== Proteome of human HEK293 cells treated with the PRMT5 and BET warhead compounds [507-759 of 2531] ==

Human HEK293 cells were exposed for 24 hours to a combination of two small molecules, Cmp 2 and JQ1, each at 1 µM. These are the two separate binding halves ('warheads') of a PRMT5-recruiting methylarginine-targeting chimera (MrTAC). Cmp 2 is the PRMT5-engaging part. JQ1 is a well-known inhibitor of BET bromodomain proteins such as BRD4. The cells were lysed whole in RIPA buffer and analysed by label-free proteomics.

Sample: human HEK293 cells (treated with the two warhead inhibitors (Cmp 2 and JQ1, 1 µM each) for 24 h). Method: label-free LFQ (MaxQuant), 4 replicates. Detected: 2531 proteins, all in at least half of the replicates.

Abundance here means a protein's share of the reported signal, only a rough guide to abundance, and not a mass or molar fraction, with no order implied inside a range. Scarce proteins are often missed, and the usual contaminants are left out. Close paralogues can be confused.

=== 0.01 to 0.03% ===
Alanine--tRNA ligase, cytoplasmic (AARS1) [P49588]; Acetyl-CoA acetyltransferase, mitochondrial (ACAT1) [P24752]; Aconitate hydratase, mitochondrial (ACO2) [Q99798]; Cytosolic acyl coenzyme A thioester hydrolase (ACOT7) [O00154]; Alpha-centractin (ACTR1A) [P61163]; Adenylosuccinate synthetase isozyme 2 (ADSS2) [P30520]; Activator of 90 kDa heat shock protein ATPase homolog 1 (AHSA1) [O95433]; Apoptosis-inducing factor 1, mitochondrial (AIFM1) [O95831].
Aldo-keto reductase family 1 member A1 (AKR1A1) [P14550]; Aldo-keto reductase family 1 member B1 (AKR1B1) [P15121]; Aldehyde dehydrogenase X, mitochondrial (ALDH1B1) [P30837]; 4-trimethylaminobutyraldehyde dehydrogenase (ALDH9A1) [P49189]; AP-1 complex subunit beta-1 (AP1B1) [Q10567]; AP-1 complex subunit mu-1 (AP1M1) [Q9BXS5]; AP-2 complex subunit beta (AP2B1) [P63010]; AP-3 complex subunit beta-1 (AP3B1) [O00203].
DNA repair nuclease/redox regulator APEX1 (APEX1) [P27695]; Apoptosis inhibitor 5 (API5) [Q9BZZ5]; Adipocyte plasma membrane-associated protein (APMAP) [Q9HDC9]; Coatomer subunit delta (ARCN1) [P48444]; Actin-related protein 2/3 complex subunit 3 (ARPC3) [O15145]; Actin-related protein 2/3 complex subunit 5-like protein (ARPC5L) [Q9BPX5]; Asparagine synthetase [glutamine-hydrolyzing] (ASNS) [P08243]; ATPase family AAA domain-containing protein 3A (ATAD3A) [Q9NVI7].
Sodium/potassium-transporting ATPase subunit beta-1 (ATP1B1) [P05026]; Sodium/potassium-transporting ATPase subunit beta-3 (ATP1B3) [P54709]; ATP synthase peripheral stalk subunit b, mitochondrial (ATP5PB) [P24539]; ATP synthase peripheral stalk subunit d, mitochondrial (ATP5PD) [O75947]; Ataxin-10 (ATXN10) [Q9UBB4]; Brain acid soluble protein 1 (BASP1) [P80723]; B-cell receptor-associated protein 31 (BCAP31) [P51572]; Biliverdin reductase A (BLVRA) [P53004].
Basigin (BSG) [P35613]; Transcription factor BTF3 (BTF3) [P20290]; Calpain-2 catalytic subunit (CAPN2) [P17655]; Caprin-1 (CAPRIN1) [Q14444]; F-actin-capping protein subunit alpha-1 (CAPZA1) [P52907]; Calcium-regulated heat-stable protein 1 (CARHSP1) [Q9Y2V2]; Cell cycle and apoptosis regulator protein 2 (CCAR2) [Q8N163]; Clathrin light chain A (CLTA) [P09496].
Cytosolic non-specific dipeptidase (CNDP2) [Q96KP4]; Calponin-3 (CNN3) [Q15417]; Protein canopy homolog 2 (CNPY2) [Q9Y2B0]; Bifunctional coenzyme A synthase (COASY) [Q13057]; Coatomer subunit alpha (COPA) [P53621]; Coatomer subunit beta (COPB1) [P53618]; Coatomer subunit beta' (COPB2) [P35606]; Cytochrome c oxidase subunit 5A, mitochondrial (COX5A) [P20674].
Cytochrome c oxidase subunit 6B1 (COX6B1) [P14854]; Copine-1 (CPNE1) [Q99829]; Cleavage and polyadenylation specificity factor subunit 6 (CPSF6) [Q16630]; Cold shock domain-containing protein E1 (CSDE1) [O75534]; Casein kinase II subunit alpha (CSNK2A1/CSNK2A3) [P68400]; Casein kinase II subunit beta (CSNK2B) [P67870]; Dolichyl-diphosphooligosaccharide--protein glycosyltransferase subunit DAD1 (DAD1) [P61803]; DAZ-associated protein 1 (DAZAP1) [Q96EP5].
Acyl-CoA-binding protein (DBI) [P07108]; L-xylulose reductase (DCXR) [Q7Z4W1]; ATP-dependent RNA helicase DDX18 (DDX18) [Q9NVP1]; Probable ATP-dependent RNA helicase DDX46 (DDX46) [Q7L014]; Probable ATP-dependent RNA helicase DDX6 (DDX6) [P26196]; ATP-dependent RNA helicase DHX15 (DHX15) [O43143]; Dihydrolipoyl dehydrogenase, mitochondrial (DLD) [P09622]; DnaJ homolog subfamily C member 7 (DNAJC7) [Q99615].
Dynamin-1-like protein (DNM1L) [O00429]; Dynamin-2 (DNM2) [P50570]; Dihydropyrimidinase-related protein 2 (DPYSL2) [Q16555]; Cytoplasmic dynein 1 heavy chain 1 (DYNC1H1) [Q14204]; Delta(3,5)-Delta(2,4)-dienoyl-CoA isomerase, mitochondrial (ECH1) [Q13011]; Enoyl-CoA hydratase, mitochondrial (ECHS1) [P30084]; Proteasome adapter and scaffold protein ECM29 (ECPAS) [Q5VYK3]; Endothelial differentiation-related factor 1 (EDF1) [O60869].
Eukaryotic translation initiation factor 2 subunit 1 (EIF2S1) [P05198]; Eukaryotic translation initiation factor 2 subunit 2 (EIF2S2) [P20042]; Eukaryotic translation initiation factor 3 subunit D (EIF3D) [O15371]; Eukaryotic translation initiation factor 3 subunit F (EIF3F) [O00303]; Eukaryotic translation initiation factor 3 subunit H (EIF3H) [O15372]; Eukaryotic translation initiation factor 3 subunit L (EIF3L) [Q9Y262]; Eukaryotic translation initiation factor 5B (EIF5B) [O60841]; Zinc phosphodiesterase ELAC protein 2 (ELAC2) [Q9BQ52].
Elongin-B (ELOB) [Q15370]; Protein enabled homolog (ENAH) [Q8N8S7]; Endoplasmic reticulum resident protein 44 (ERP44) [Q9BS26]; Electron transfer flavoprotein subunit alpha, mitochondrial (ETFA) [P13804]; Fatty acid-binding protein 5 (FABP5) [Q01469]; Fanconi anemia group I protein (FANCI) [Q9NVI1]; Phenylalanine--tRNA ligase beta subunit (FARSB) [Q9NSD9]; Flap endonuclease 1 (FEN1) [P39748].
Peptidyl-prolyl cis-trans isomerase FKBP3 (FKBP3) [Q00688]; Far upstream element-binding protein 1 (FUBP1) [Q96AE4]; Glucose-6-phosphate 1-dehydrogenase (G6PD) [P11413]; Stalled ribosome sensor GCN1 (GCN1) [Q92616]; Rab GDP dissociation inhibitor alpha (GDI1) [P31150]; Glutaredoxin-3 (GLRX3) [O76003]; Glutamate dehydrogenase 1, mitochondrial (GLUD1/GLUD2) [P00367]; N-acetylglucosamine-6-sulfatase (GNS) [P15586].
COP9 signalosome complex subunit 1 (GPS1) [Q13098]; Growth factor receptor-bound protein 2 (GRB2) [P62993]; Glutamate-rich WD repeat-containing protein 1 (GRWD1) [Q9BQ67]; Eukaryotic peptide chain release factor GTP-binding subunit ERF3A (GSPT1) [P15170]; GTP-binding protein 4 (GTPBP4) [Q9BZE4]; Histone H2A.V (H2AZ2/H2AZ1) [Q71UI9]; Trifunctional enzyme subunit beta, mitochondrial (HADHB) [P55084]; Histidine--tRNA ligase, cytoplasmic (HARS1) [P12081].
Vigilin (HDLBP) [Q00341]; High mobility group protein B2 (HMGB2) [P26583]; Heterogeneous nuclear ribonucleoprotein D-like (HNRNPDL) [O14979]; Heterogeneous nuclear ribonucleoprotein U-like protein 1 (HNRNPUL1) [Q9BUJ2]; Heat shock protein 105 kDa (HSPH1) [Q92598]; Hypoxia up-regulated protein 1 (HYOU1) [Q9Y4L1]; Isocitrate dehydrogenase [NADP] cytoplasmic (IDH1) [O75874]; MICOS complex subunit MIC60 (IMMT) [Q16891].
Importin-7 (IPO7) [O95373]; Lysine--tRNA ligase (KARS1) [Q15046]; KH domain-containing, RNA-binding, signal transduction-associated protein 1 (KHDRBS1) [Q07666]; Kinesin-1 heavy chain (KIF5B) [P33176]; Importin subunit alpha-5 (KPNA1) [P52294]; Lysosome-associated membrane glycoprotein 1 (LAMP1) [P11279]; Delta(14)-sterol reductase LBR (LBR) [Q14739]; Vesicular integral-membrane protein VIP36 (LMAN2) [Q12907].
Mitogen-activated protein kinase 1 (MAPK1) [P28482]; Myristoylated alanine-rich C-kinase substrate (MARCKS) [P29966]; MARCKS-related protein (MARCKSL1) [P49006]; Methionine--tRNA ligase, cytoplasmic (MARS1) [P56192]; DNA replication licensing factor MCM2 (MCM2) [P49736]; DNA replication licensing factor MCM3 (MCM3) [P25205]; DNA replication licensing factor MCM5 (MCM5) [P33992]; DNA replication licensing factor MCM6 (MCM6) [Q14566].
mRNA turnover protein 4 homolog (MRTO4) [Q9UKD2]; Moesin (MSN) [P26038]; Metastasis-associated protein MTA2 (MTA2) [O94776]; Myotrophin (MTPN) [P58546]; Myb-binding protein 1A (MYBBP1A) [Q9BQG0]; Myosin-10 (MYH10) [P35580]; N-alpha-acetyltransferase 15, NatA auxiliary subunit (NAA15) [Q9BXJ9]; Nicotinamide phosphoribosyltransferase (NAMPT) [P43490].
NAD(P)H-hydrate epimerase (NAXE) [Q8NCW5]; Nuclear cap-binding protein subunit 1 (NCBP1) [Q09161]; Cytochrome c oxidase subunit NDUFA4 (NDUFA4) [O00483]; 28S rRNA (cytosine(4447)-C(5))-methyltransferase (NOP2) [P46087]; Nucleolar protein 56 (NOP56) [O00567]; Nucleolar protein 58 (NOP58) [Q9Y2X3]; NPC intracellular cholesterol transporter 2 (NPC2) [P61916]; NSFL1 cofactor p47 (NSFL1C) [Q9UNZ2].
RNA cytosine C(5)-methyltransferase NSUN2 (NSUN2) [Q08J23]; Cleavage and polyadenylation specificity factor subunit 5 (NUDT21) [O43809]; ADP-sugar pyrophosphatase (NUDT5) [Q9UKK9]; Oxysterol-binding protein 1 (OSBP) [P22059]; Platelet-activating factor acetylhydrolase IB subunit beta (PAFAH1B1) [P43034]; Platelet-activating factor acetylhydrolase IB subunit alpha1 (PAFAH1B3) [Q15102]; Programmed cell death protein 6 (PDCD6) [O75340]; Programmed cell death 6-interacting protein (PDCD6IP) [Q8WUM4].
Pyruvate dehydrogenase E1 component subunit alpha, somatic form, mitochondrial (PDHA1) [P08559]; Xaa-Pro dipeptidase (PEPD) [P12955]; Phosphoribosylformylglycinamidine synthase (PFAS) [O15067]; Prefoldin subunit 2 (PFDN2) [Q9UHV9]; Prefoldin subunit 5 (PFDN5) [Q99471]; Prefoldin subunit 6 (PFDN6) [O15212]; ATP-dependent 6-phosphofructokinase, liver type (PFKL) [P17858]; Phosphoacetylglucosamine mutase (PGM3) [O95394].
Membrane-associated progesterone receptor component 1 (PGRMC1) [O00264]; Peptidyl-prolyl cis-trans isomerase NIMA-interacting 4 (PIN4) [Q9Y237]; RNA-binding protein PNO1 (PNO1) [Q9NRX1]; Purine nucleoside phosphorylase (PNP) [P00491]; Polymerase delta-interacting protein 2 (POLDIP2) [Q9Y2S7]; Protein phosphatase 1 regulatory subunit 7 (PPP1R7) [Q15435]; Protein arginine N-methyltransferase 5 (PRMT5) [O14744]; Pre-mRNA-processing-splicing factor 8 (PRPF8) [Q6P2Q9].
Ribose-phosphate pyrophosphokinase 1 (PRPS1) [P60891]; Proteasome subunit beta type-2 (PSMB2) [P49721]; 26S proteasome regulatory subunit 6A (PSMC3) [P17980]; 26S proteasome regulatory subunit 10B (PSMC6) [P62333]; 26S proteasome non-ATPase regulatory subunit 13 (PSMD13) [Q9UNM6]; 26S proteasome non-ATPase regulatory subunit 4 (PSMD4) [P55036]; 26S proteasome non-ATPase regulatory subunit 6 (PSMD6) [Q15008]; 26S proteasome non-ATPase regulatory subunit 7 (PSMD7) [P51665].
Proteasome activator complex subunit 3 (PSME3) [P61289]; Serine/threonine-protein phosphatase 2A activator (PTPA) [Q15257]; Glutamine--tRNA ligase (QARS1) [P47897]; Ras-related protein Rab-14 (RAB14) [P61106]; Ras-related protein Rab-1B (RAB1B) [Q9H0U4]; Ras-related protein Rab-2A (RAB2A) [P61019]; Histone-binding protein RBBP4 (RBBP4) [Q09028]; RNA-binding protein 14 (RBM14) [Q96PK6].
RNA-binding protein 39 (RBM39) [Q14498]; RNA-binding protein 8A (RBM8A) [Q9Y5S9]; Regulator of chromosome condensation (RCC1) [P18754]; ATP-dependent DNA helicase Q1 (RECQL) [P46063]; Receptor expression-enhancing protein 5 (REEP5) [Q00765]; Replication protein A 32 kDa subunit (RPA2) [P15927]; Replication protein A 14 kDa subunit (RPA3) [P35244]; Large ribosomal subunit protein eL42 (RPL36A) [P83881].
Dolichyl-diphosphooligosaccharide--protein glycosyltransferase subunit 2 (RPN2) [P04844]; Small ribosomal subunit protein uS19 (RPS15) [P62841]; Small ribosomal subunit protein eS21 (RPS21) [P63220]; Small ribosomal subunit protein eS28 (RPS28) [P62857]; Ribonucleoside-diphosphate reductase large subunit (RRM1) [P23921]; Reticulon-3 (RTN3) [O95197]; SUMO-activating enzyme subunit 1 (SAE1) [Q9UBE0]; Scaffold attachment factor B1 (SAFB) [Q15424].
Serine--tRNA ligase, cytoplasmic (SARS1) [P49591]; Protein SEC13 homolog (SEC13) [P55735]; Protein transport protein Sec23B (SEC23B) [Q15437]; Protein transport protein Sec61 subunit alpha isoform 1 (SEC61A1) [P61619]; Septin-2 (SEPTIN2) [Q15019]; Serpin H1 (SERPINH1) [P50454]; Splicing factor 3B subunit 1 (SF3B1) [O75533]; Small glutamine-rich tetratricopeptide repeat-containing protein alpha (SGTA) [O43765].
Tricarboxylate transport protein, mitochondrial (SLC25A1) [P53007]; Mitochondrial 2-oxoglutarate/malate carrier protein (SLC25A11) [Q02978]; Structural maintenance of chromosomes protein 2 (SMC2) [O95347]; U1 small nuclear ribonucleoprotein 70 kDa (SNRNP70) [P08621]; Spectrin alpha chain, non-erythrocytic 1 (SPTAN1) [Q13813]; Spectrin beta chain, non-erythrocytic 1 (SPTBN1) [Q01082]; Spermidine synthase (SRM) [P19623]; SRSF protein kinase 1 (SRPK1) [Q96SB4].
Translocon-associated protein subunit delta (SSR4) [P51571]; Stomatin-like protein 2, mitochondrial (STOML2) [Q9UJZ1]; Dolichyl-diphosphooligosaccharide--protein glycosyltransferase subunit STT3A (STT3A) [P46977]; Syntaxin-7 (STX7) [O15400]; Transcription elongation factor SPT5 (SUPT5H) [O00267]; Synapse-associated protein 1 (SYAP1) [Q96A49]; Very-long-chain enoyl-CoA reductase (TECR) [Q9NZ01]; Mitochondrial import inner membrane translocase subunit Tim13 (TIMM13) [Q9Y5L4].
Mitochondrial import inner membrane translocase subunit TIM50 (TIMM50) [Q3ZCQ8]; Transmembrane emp24 domain-containing protein 10 (TMED10) [P49755]; Transmembrane protein 245 (TMEM245) [Q9H330]; Thymosin beta-4 (TMSB4X) [P62328]; Transportin-1 (TNPO1) [Q92973]; Mitochondrial import receptor subunit TOM22 homolog (TOMM22) [Q9NS69]; Transformer-2 protein homolog alpha (TRA2A) [Q13595]; Pachytene checkpoint protein 2 homolog (TRIP13) [Q15645].
Translin (TSN) [Q15631]; Tubulin beta-3 chain (TUBB3) [Q13509]; Tubulin beta-8 chain (TUBB8) [Q3ZCM7]; Thioredoxin domain-containing protein 12 (TXNDC12) [O95881]; Splicing factor U2AF 35 kDa subunit (U2AF1) [Q01081]; Splicing factor U2AF 65 kDa subunit (U2AF2) [P26368]; Ubiquitin-like protein 5 (UBL5) [Q9BZL1]; UTP--glucose-1-phosphate uridylyltransferase (UGP2) [Q16851].
Cytochrome b-c1 complex subunit 1, mitochondrial (UQCRC1) [P31930]; Ubiquitin carboxyl-terminal hydrolase 9X (USP9X) [Q93008]; Vesicle-associated membrane protein-associated protein A (VAPA) [Q9P0L0]; Synaptic vesicle membrane protein VAT-1 homolog (VAT1) [Q99536]; Vacuolar protein sorting-associated protein 26A (VPS26A) [O75436]; Vacuolar protein sorting-associated protein 29 (VPS29) [Q9UBQ0]; Vacuolar protein sorting-associated protein 35 (VPS35) [Q96QK1]; Vacuolar protein sorting-associated protein 4B (VPS4B) [O75351].
WD repeat-containing protein 5 (WDR5) [P61964]; Exportin-1 (XPO1) [O14980]; 14-3-3 protein eta (YWHAH) [Q04917]; BUB3-interacting and GLEBS motif-containing protein ZNF207 (ZNF207) [O43670]; Zinc finger protein 512 (ZNF512) [Q96ME7].